Title: Polar metabolites in a human multiple myeloma cell line with high NSD2 expression carrying control shRNA

Polar metabolites were extracted from cultured human multiple myeloma cells with high expression of NSD2 and measured by HILIC LC-MS. NSD2 is a histone methyltransferase that dimethylates histone H3 at lysine 36; the t(4;14) translocation found in about 15% of myeloma patients drives its overexpression. These cells carry a control shRNA and serve as the baseline for knockdown experiments.

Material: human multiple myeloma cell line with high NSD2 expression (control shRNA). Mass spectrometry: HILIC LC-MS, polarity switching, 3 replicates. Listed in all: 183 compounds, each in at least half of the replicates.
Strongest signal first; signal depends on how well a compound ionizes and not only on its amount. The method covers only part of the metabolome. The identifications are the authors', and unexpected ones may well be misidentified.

Spermine; Lactic acid; Creatine; Spermidine; Phosphocholine; Proline; Glutamic acid; Carnitine; Leucine or Isoleucine or Norleucine; Pyroglutamic acid; Taurine; Choline; Betaine; Alanine; Hydroxy-1-pyrroline-5-carboxylic acid; CAR 2:0; Glutamine; Nicotinamide; Histidine; Arginine.
Phenylalanine; Hydroxyproline or 5-Aminolevulinic acid; beta-Alanine; Asparagine; Succinic acid; Deoxycarnitine; Aspartic acid; Glycine; Galactonic acid or Gluconic acid; Methionine; Tyrosine; Homoserine or Threonine or Allothreonine; Malic acid; Glutathione; Pyruvic acid; Fumaric acid; Norepinephrine or Pyridoxine; N-Acetylserine or O-Acetylserine; Pantothenic acid; AMP or dGMP.
Creatinine; ADP or dGDP; Valine or Norvaline; Thiamine; ATP or dGTP; Cysteine; 6-Aminohexanoic acid; 3-Hydroxypropanoic acid; 2-Oxoglutaric acid; Citraconic acid; Tryptophan; Malonic acid; N-Acetyl-beta-alanine or N-Acetylalanine; GABA; Serine; UDP-N-acetylgalactosamine or UDP-N-acetylglucosamine; Dimethylglycine; Orotic acid; Hypoxanthine; Citric acid or Isocitric acid.
2-Hydroxyglutaric acid; Guanidine; Maleic acid; gamma-Glutamylcysteine; Cystine; CDP-choline; NAD+; 5'-Methylthioadenosine; S-Adenosylmethionine; Putrescine; Glyceric acid; Lysine; Deoxycytidine; Cytosine; IMP; Allantoin; Galactose or Glucose; Methylmalonic acid; UDP-galactose or UDP-glucose; Xanthine.
2-Ketoisovaleric acid; CMP; Adenine; 4-Hydroxybutyric acid; Glycerol 2-phosphate or Glycerol 3-phosphate; 5-Aminopentanoic acid; GMP; Phosphocreatine; UMP; Citrulline; Pyridoxal; Cystathionine; Mesaconic acid; Adenosine; Hydroxyphenyllactic acid or Homovanillic acid; Pentitol; Acetoin; UDP; Hexitol; Dihydroorotic acid.
2-Hydroxybutyric acid; GDP; Glucuronolactone or Galacturonolactone; Imidazoleacetic acid; UTP; Guanidoacetic acid; Acetylcholine; Guanine; Serotonin; CDP; Argininosuccinic acid; 2-(Formamido)-N1-(5-phosphoribosyl)acetamidine; Hexosamine; GTP; Uracil; N-Acetylglutamic acid; CTP; Ornithine; N-Formylmethionine; Butyric acid or Isobutyric acid.
N-Carbamoylaspartic acid; 3-Methylguanine or 7-Methylguanine; 5-Methylcytosine; Citramalic acid; S-Adenosylhomocysteine; Epinephrine or Normetanephrine; dTMP; N-Acetylgalactosamine or N-Acetylglucosamine; N1-Acetylspermine; N-Acetylaspartic acid; Aconitic acid; Thiamine phosphate; Hydroxypyruvic acid; Homocysteine; 1-Phenylethylamine; Kynurenine; Uric acid; Glutathione disulfide; Nicotinamide riboside; Deoxyadenosine.
Fructose or Mannose; Biotin; Cytidine; Phenethylamine; Deoxyguanosine; Dehydroascorbic acid; Fructose 6-phosphate or Glucose 1-phosphate or Glucose 6-phosphate; N-Acetylglucosamine 1-phosphate or N-Acetylglucosamine 6-phosphate; dCMP; Inosine; Uridine; NG-Monomethyl-L-arginine; Thymine; XMP; Carnosine; GDP-fucose; Hexosamine phosphate; Thiamine diphosphate; Fructose bisphosphate; 3-Ureidopropionic acid.
3-Phosphohydroxypyruvic acid; N-Acetylmannosamine; Sarcosine; N1-Acetylspermidine or N8-Acetylspermidine; Sedoheptulose 7-phosphate; Glyceraldehyde 3-phosphate or Dihydroxyacetone phosphate; Pentose phosphate; FAD; Deoxyinosine; Fructose 1-phosphate; Guanosine; CoA; Pseudouridine; Thymidine; 2-Phosphoglyceric acid or 3-Phosphoglyceric acid; Tryptamine; Cysteic acid; Adenylosuccinic acid; O-Succinyl-L-homoserine; Anserine.
Riboflavin; cAMP; Sedoheptulose.

Spermine and spermidine, lactate, creatine and phosphocholine are among the most intense signals, reflecting polyamine synthesis, glycolysis, creatine-based energy buffering and membrane phospholipid turnover. Some vitamins and nutrients in the list, such as choline, thiamine and pyridoxine, may partly come from the culture medium.